# ENDOG (Endonuclease G, mitochondrial), Homo sapiens [Q14249] (entries 1 to 233 of 467)

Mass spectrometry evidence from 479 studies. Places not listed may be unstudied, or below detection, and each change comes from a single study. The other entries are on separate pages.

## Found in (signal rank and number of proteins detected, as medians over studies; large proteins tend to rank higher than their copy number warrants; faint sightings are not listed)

* VL-17A cells; #960 of 6100 (1 study)
* bone marrow-derived mesenchymal stromal cells; #380 of 650 (1 study)
* type 2 skeletal muscle fibers; #660 of 1900 (1 study)
* KM12 cells; #1300 of 6700 (1 study)
* heart left ventricle; #1400 of 5500 (3 studies, 800 to 1600)
* skeletal muscle fibers; #900 of 2300 (2 studies, 740 to 1100)
* induced hepatocytes; #1500 of 5900 (1 study)
* MAST109 cells; #2000 of 8700 (1 study)
* KM12SM cells; #1800 of 6700 (1 study)
* type 1 skeletal muscle fibers; #940 of 1900 (1 study)
* jejunal mucosa; #1700 of 6400 (1 study)
* occipital artery; #1500 of 4200 (1 study)
* KM12C cells; #1900 of 6800 (1 study)
* left ventricle; #1600 of 5000 (5 studies, 1400 to 2100)
* skeletal muscle; #1200 of 2600 (12 studies, middle half 770 to 1300)
* granulosa cells; #1800 of 5700 (1 study)
* OV231 cells; #2100 of 7200 (1 study)
* left atrium; #1800 of 5300 (1 study)
* right atrium; #1800 of 5200 (2 studies, 1600 to 2000)
* Mast97 cells; #2300 of 8700 (1 study)
* iPSC-derived cardiomyocytes; #1700 of 4600 (6 studies, 1000 to 2600)
* colon goblet cells; #2100 of 6800 (1 study)
* colon organoids; #2200 of 7500 (1 study)
* interventricular septum; #1900 of 5400 (1 study)
* MIA PaCa-2 cells; #2000 of 6100 (9 studies, middle half 1600 to 2800)
* SaOS-2 cells; #1900 of 5400 (2 studies, 710 to 3100)
* heart; #1800 of 4300 (2 studies, 1500 to 2000)
* H460 cells; #2200 of 6500 (1 study)
* iPSC-derived endothelial cells; #2200 of 6700 (1 study)
* CHLA-266 cells; #1400 of 2700 (1 study)
* SH-SY5Y cells; #2400 of 7500 (11 studies, middle half 2200 to 3800)
* transplanted colon organoids; #1900 of 4700 (1 study)
* cervical squamous cell carcinoma cells; #2300 of 6300 (1 study)
* LNCaP cells; #2500 of 7700 (2 studies, 2000 to 3000)
* left ventricle myocardium; #1600 of 2800 (1 study)
* soleus muscle; #2000 of 4700 (2 studies, 450 to 3600)
* HAP1 cells; #2500 of 7200 (8 studies, middle half 2300 to 3300)
* KCNR cells; #2800 of 8700 (1 study)
* U-87 MG cells; #2700 of 7900 (2 studies, 1500 to 3900)
* melanoma cells; #2600 of 7400 (1 study)
* T-REx-293 cells; #2900 of 8900 (1 study)
* aortic endothelial cells; #2800 of 8600 (1 study)
* intestine; #1600 of 2600 (1 study)
* breast tumor; #2100 of 4700 (2 studies, 1300 to 2900)
* NCI-H660 cells; #3000 of 9500 (1 study)
* cardiac organoids; #2200 of 5000 (2 studies, 1500 to 2900)
* muscle-tendon tissue; #1700 of 3000 (1 study)
* temporal artery; #2000 of 4200 (1 study)
* rectal cancer; #2000 of 4000 (1 study)
* K562 cells; #2500 of 6200 (20 studies, middle half 1800 to 3300)
* primary hepatocytes; #2300 of 5400 (2 studies, 1500 to 3200)
* cardiac microtissue; #1800 of 3300 (1 study)
* iPSC-derived macrophages; #2700 of 7200 (2 studies, 2400 to 3000)
* OV81.2 cells; #2700 of 7200 (1 study)
* HFFF-TERT fibroblasts (Homo sapiens with Human betaherpesvirus 5); #2800 of 7800 (1 study)
* adrenal gland; #2700 of 6900 (2 studies, 2400 to 3000)
* SW620 cells; #2600 of 6700 (4 studies, 1800 to 3300)
* liver endothelial cells; #3000 of 8400 (1 study)
* HCT-15 cells; #2500 of 5900 (2 studies, 2100 to 2900)
* blood outgrowth endothelial cells; #3000 of 8300 (1 study)
* kidney endothelial cells; #3000 of 8500 (1 study)
* OVCAR-3 cells; #3000 of 8700 (2 studies)
* DLD-1 cells; #3100 of 8900 (3 studies, 2700 to 4700)
* cancer cell lines; #2800 of 7300 (1 study)
* stem cell-derived islets; #2300 of 4700 (1 study)
* mammary xenograft tumor (Homo sapiens with Mus musculus); #3000 of 8100 (1 study)
* lung adenocarcinoma cells; #2800 of 7100 (2 studies, 2300 to 3300)
* BE(2)-C cells; #2900 of 7400 (1 study)
* jejunal enterocytes; #2600 of 6200 (1 study)
* SK-OV-3 cells; #2300 of 4800 (3 studies, 2000 to 2800)
* fibroblasts (Homo sapiens with Human betaherpesvirus 5); #2800 of 6900 (1 study)
* MelJuSo cells; #2800 of 6700 (1 study)
* lung endothelial cells; #3100 of 8500 (1 study)
* anterior lens capsule; #2500 of 5500 (1 study)
* SUM159PT cells; #2700 of 6000 (2 studies, 2100 to 3300)
* jejunal enteroids; #2800 of 6700 (1 study)
* A-498 cells; #3000 of 7400 (1 study)
* hepatocyte spheroids; #1900 of 3100 (1 study)
* skin fibroblasts; #2500 of 5000 (4 studies, 850 to 3600)
* RC-K8 cells; #3100 of 7800 (1 study)
* coronary artery endothelial cells; #2500 of 4800 (2 studies, 1900 to 3100)
* brain endothelial cells; #3300 of 8500 (1 study)
* colorectal tumor; #3200 of 8000 (2 studies, 2600 to 3800)
* mature monocyte-derived dendritic cells (Homo sapiens with human herpesvirus 1); #2200 of 3800 (1 study)
* prostate cancer cells; #3500 of 9600 (1 study)
* CD4+ T cells; #3200 of 7700 (2 studies, 2400 to 3900)
* cardiac fibroblasts; #2300 of 3900 (1 study)
* THP-1 macrophages; #3100 of 7100 (1 study)
* proximal tubular epithelial cells; #2900 of 6400 (1 study)
* NCI-H1568 cells; #3100 of 7200 (1 study)
* hepatocyte-like cells; #2100 of 3300 (1 study)
* liver; #2600 of 5200 (8 studies, middle half 2500 to 2700)
* brain; #2900 of 6300 (1 study)
* hESC-derived organoids; #3100 of 7200 (1 study)
* PC-3 cells; #3200 of 7600 (3 studies, 2700 to 3900)
* H1299 cells; #3200 of 7500 (2 studies, 1300 to 5000)
* Purkinje cells; #2100 of 3400 (1 study)
* adipocytes; #2200 of 3700 (2 studies, 2100 to 2400)
* hepatocytes; #2500 of 4500 (3 studies, 2200 to 2800)
* NIH:OVCAR-3 cells; #2600 of 4900 (1 study)
* NLF cells; #2200 of 3600 (1 study)
* mesenchymal stem cells; #3200 of 7500 (1 study)
* iPSC-derived astrocytes; #3100 of 6900 (3 studies, 2000 to 3400)
* SW1463 cells; #3500 of 8600 (1 study)
* OE19 cells; #2100 of 3200 (1 study)
* Kasumi-1 cells; #2500 of 4500 (3 studies, 1800 to 3100)
* GP2d cells; #3000 of 6200 (1 study)
* myocardium; #2900 of 6000 (1 study)
* monocyte-derived mature dendritic cells (Homo sapiens with Human alphaherpesvirus 2); #2400 of 3900 (1 study)
* A2780 cells; #3200 of 7300 (3 studies, 3000 to 3700)
* gingival fibroblasts (Homo sapiens with Human alphaherpesvirus 1); #2700 of 5200 (1 study)
* dermal fibroblasts; #2900 of 5800 (7 studies, 1100 to 4200)
* pancreas; #3000 of 6200 (3 studies, 2000 to 4400)
* keratinocytes; #2600 of 4600 (2 studies, 2300 to 2900)
* Huh7 cells (Homo sapiens with Severe acute respiratory syndrome coronavirus 2); #3300 of 7600 (1 study)
* nasal epithelium ALI culture; #2500 of 4300 (1 study)
* HT-29 cells; #3600 of 9100 (3 studies, 3100 to 4000)
* medulloblastoma; #3500 of 8200 (1 study)
* THP-1 macrophages (Homo sapiens with Vaccinia virus); #3200 of 7200 (1 study)
* HEK293 Flp-In cells; #3500 of 8400 (1 study)
* MM.1S cells; #3000 of 6100 (2 studies, 1300 to 4700)
* urothelial cells (Homo sapiens with BK polyomavirus); #3300 of 7500 (1 study)
* bone marrow mesenchymal stem cells; #2900 of 5500 (2 studies, 1400 to 4300)
* kidney tubules; #2700 of 5000 (1 study)
* H441 cells; #3400 of 7700 (2 studies, 2800 to 4000)
* medulloblastoma tumor; #3500 of 8300 (1 study)
* HUVEC; #3400 of 7500 (4 studies, 1700 to 4900)
* dermal microvascular endothelial cells; #3200 of 6700 (2 studies, 2900 to 3500)
* fibroblasts; #3200 of 6800 (5 studies, 2400 to 4700)
* Flp-In 293 cells; #3400 of 7700 (1 study)
* cholangiocytes; #3400 of 7500 (1 study)
* 22Rv1 cells; #3000 of 6000 (5 studies, 2000 to 4300)
* cultured adipocytes; #3000 of 6000 (1 study)
* NCI-H2030 cells; #3100 of 6200 (1 study)
* Huh7 cells; #3400 of 7600 (7 studies, 1600 to 4800)
* Panc 10.05 cells; #2900 of 5500 (1 study)
* right atrial appendage; #2500 of 3900 (1 study)
* SKOV3-IP1 cells; #3200 of 6300 (1 study)
* RH36 cells; #2600 of 4300 (1 study)
* cardiac endothelial cells; #3700 of 8400 (1 study)
* MEG-01 cells; #3500 of 7400 (1 study)
* endothelial colony forming cells; #3700 of 8300 (1 study)
* Ramos cells; #3000 of 5500 (2 studies, 2400 to 3700)
* nasal epithelium ALI culture (Homo sapiens with Severe acute respiratory syndrome coronavirus 2); #2700 of 4300 (1 study)
* acute myeloid leukemia cells; #2700 of 4300 (1 study)
* SW480 cells; #3500 of 7400 (6 studies, 2400 to 5200)
* patient-derived tumoroids; #3300 of 6600 (1 study)
* PSN1 cells; #3900 of 8900 (1 study)
* DU145 cells; #3200 of 6200 (2 studies, 2400 to 4100)
* skin; #3000 of 5400 (1 study)
* kidney organoids; #2700 of 4200 (1 study)
* monocyte-derived mature dendritic cells; #2600 of 3900 (1 study)
* EA.hy926 cells; #3700 of 7900 (2 studies, 3200 to 4200)
* monocyte-derived mature dendritic cells (Homo sapiens with Human alphaherpesvirus 1); #2600 of 3900 (1 study)
* HL-60 cells; #3200 of 5700 (3 studies, 2500 to 3800)
* Hep3B2.1-7 cells; #3400 of 6600 (1 study)
* HaCaT cells; #4000 of 9000 (2 studies, 3600 to 4400)
* astrocytes (Homo sapiens with Human immunodeficiency virus 1 with Severe acute respiratory syndrome coronavirus 2); #3200 of 5600 (1 study)
* pericytes; #3400 of 6500 (1 study)
* MOLT-4 cells; #3000 of 5000 (1 study)
* LS180 cells; #4400 of 11000 (1 study)
* SK-N-BE(2)-C cells; #2900 of 4700 (1 study)
* HEK293T cells; #3600 of 7200 (9 studies, middle half 3000 to 4100)
* exocrine pancreas; #3500 of 6700 (1 study)
* urothelial cells; #3700 of 7500 (1 study)
* HPAC cells; #3300 of 6100 (1 study)
* HEK293 cells; #3600 of 7200 (14 studies, middle half 3000 to 4400)
* RKO cells; #3100 of 5200 (5 studies, 1400 to 4200)
* bronchial epithelial cells (Homo sapiens with Severe acute respiratory syndrome coronavirus 2); #3200 of 5400 (1 study)
* MCF-7 cells; #3600 of 6900 (13 studies, middle half 3000 to 4200)
* induced pluripotent stem cells; #3800 of 7900 (10 studies, middle half 3100 to 4700)
* MCF10A cells; #3700 of 7300 (4 studies, 3200 to 4400)
* EGI-1 cells; #3300 of 5800 (1 study)
* osteoblasts; #3700 of 7100 (1 study)
* nasal mucosa; #2800 of 4000 (1 study)
* astrocytes; #3300 of 5600 (1 study)
* valve interstitial cells; #3800 of 7600 (1 study)
* astrocytes (Homo sapiens with Severe acute respiratory syndrome coronavirus 2); #3300 of 5600 (1 study)
* ES-2 cells; #3100 of 4800 (1 study)
* BT-20 cells; #3400 of 6000 (2 studies, 1500 to 5400)
* liver spheroids; #3400 of 5900 (1 study)
* skin tumor; #3600 of 6500 (1 study)
* bone marrow mesenchymal stromal cells; #3100 of 4800 (2 studies, 2100 to 4100)
* endothelial cells; #2900 of 4300 (1 study)
* umbilical vein endothelial cells; #3500 of 6200 (2 studies, 3400 to 3700)
* A549 cells (Homo sapiens with Simian adenovirus Y25 with Severe acute respiratory syndrome coronavirus 2); #3600 of 6400 (1 study)
* MV4-11 cells; #3900 of 7400 (3 studies, 3400 to 4300)
* MRC-5 cells (Homo sapiens with Simian adenovirus Y25 with Severe acute respiratory syndrome coronavirus 2); #3500 of 5900 (1 study)
* bronchial epithelial cells (Homo sapiens with Severe acute respiratory syndrome-related coronavirus); #3300 of 5400 (1 study)
* LS1034 cells; #4000 of 7900 (1 study)
* bronchial epithelial cells; #3100 of 4600 (2 studies, 2600 to 3600)
* HFFF2 cells (Homo sapiens with Human betaherpesvirus 5); #3800 of 6800 (1 study)
* lymphoma cell lines; #4400 of 9100 (1 study)
* induced neurons; #3800 of 6800 (2 studies, 3700 to 3900)
* renal proximal tubular epithelial cells; #4000 of 7500 (1 study)
* A549 cells; #4000 of 7500 (13 studies, middle half 3500 to 4300)
* trophectoderm-like cells; #4300 of 8600 (1 study)
* AGS cells; #3700 of 6400 (2 studies, 3500 to 3900)
* neural stem cells; #4200 of 8400 (2 studies, 3300 to 5200)
* HMC3 cells; #4200 of 8100 (2 studies, 3400 to 4900)
* HFFF-TERT fibroblasts (Homo sapiens with Vaccinia virus); #3900 of 6900 (2 studies, 3300 to 4500)
* intestinal organoid monolayers (Homo sapiens with microbial community); #3700 of 6300 (1 study)
* 293T cells (Homo sapiens with Severe acute respiratory syndrome coronavirus 2); #4100 of 7600 (1 study)
* THP-1 cells; #3400 of 5300 (2 studies, 2500 to 4300)
* colon cancer cells; #3600 of 6100 (1 study)
* HCT116 cells; #4000 of 7200 (13 studies, middle half 3200 to 4700)
* 293T cells; #4100 of 7600 (1 study)
* renal proximal tubular epithelial cells (Homo sapiens with BK polyomavirus); #4100 of 7500 (1 study)
* HFFF-TERT fibroblasts; #3900 of 6900 (2 studies, 3200 to 4600)
* A549 cells (Homo sapiens with Human adenovirus C serotype 5); #3500 of 5600 (1 study)
* pericytes (Homo sapiens with Severe acute respiratory syndrome coronavirus 2); #3800 of 6500 (1 study)
* T47D cells; #3800 of 6400 (2 studies, 3600 to 3900)
* MRC-5 cells; #3600 of 5900 (1 study)
* IGROV1 cells; #3400 of 5200 (1 study)
* HepG2 cells; #4300 of 8200 (9 studies, middle half 3700 to 4500)
* NB4 cells; #3700 of 6000 (1 study)
* MDA-MB-231 cells; #3800 of 6300 (8 studies, middle half 3300 to 4200)
* skin organoid epidermis; #4000 of 7100 (1 study)
* breast; #4100 of 7300 (1 study)
* brain organoids (Homo sapiens with Oropouche virus); #3500 of 5200 (1 study)
* Caco-2 cells; #3700 of 5800 (2 studies, 2400 to 4900)
* TEX cells; #4000 of 6800 (1 study)
* PLB-985 cells; #3700 of 5900 (1 study)
* neural progenitor cells; #4200 of 7500 (2 studies, 3300 to 5000)
* hTERT RPE-1 cells; #4300 of 7800 (2 studies, 3600 to 4900)
* kidney; #3900 of 6400 (1 study)
* OCI-AML5 cells; #3800 of 5900 (1 study)
* MD55A3 cells; #4300 of 7700 (1 study)
* brain microvascular endothelial cells; #3600 of 5300 (1 study)
* OECM-1 cells; #4000 of 6700 (1 study)
* cerebral organoids; #4200 of 7200 (2 studies, 3900 to 4500)
* OVSAHO cells; #3500 of 5000 (1 study)
* SEM cells; #4400 of 8100 (1 study)